Equus caballus HAPLN1 Hyaluronan and proteoglycan link protein 1

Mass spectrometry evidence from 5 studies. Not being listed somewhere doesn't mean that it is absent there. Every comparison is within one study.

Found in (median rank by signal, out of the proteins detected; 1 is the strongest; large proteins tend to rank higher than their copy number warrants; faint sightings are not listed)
- articular cartilage [#7 of 3000 (1 study)]
- deep digital flexor tendon [#39 of 3900 (1 study)]
- dental pulp [#29 of 880 (1 study)]
- superficial digital flexor tendon [#88 of 4600 (1 study)]
- synovial fluid [#110 of 420 (2 studies, 99 to 120)]
- common digital extensor tendon [#820 of 3800 (1 study)]

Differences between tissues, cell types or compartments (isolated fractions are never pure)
- deep digital flexor tendon vs common digital extensor tendon [Equus caballus]: 31x higher (n=19)
- superficial digital flexor tendon vs common digital extensor tendon [Equus caballus]: 16x higher (n=19)